DSTN Destrin, actin depolymerizing factor in Equus caballus [F7CL80]

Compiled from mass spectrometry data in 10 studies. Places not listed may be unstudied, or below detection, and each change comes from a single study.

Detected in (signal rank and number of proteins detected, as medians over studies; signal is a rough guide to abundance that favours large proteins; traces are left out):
• superficial digital flexor tendon; no. 240 of 4600 (1 study)
• common digital extensor tendon; no. 280 of 3800 (1 study)
• deep digital flexor tendon; no. 320 of 3900 (1 study)
• dental pulp; no. 220 of 880 (1 study)
• myofibroblasts; no. 460 of 3200 (1 study)
• articular cartilage; no. 460 of 3000 (1 study)
• right atrium; no. 620 of 3900 (2 studies, 500 to 740)
• left atrium; no. 570 of 3100 (3 studies, 490 to 640)
• synovial fluid; no. 380 of 670 (1 study)
• right ventricle; no. 990 of 4600 (1 study)
• yolk sac fluid; no. 390 of 660 (1 study)
• left ventricle; no. 1100 of 3600 (2 studies, 830 to 1300)
• endometrium; no. 1200 of 2000 (1 study)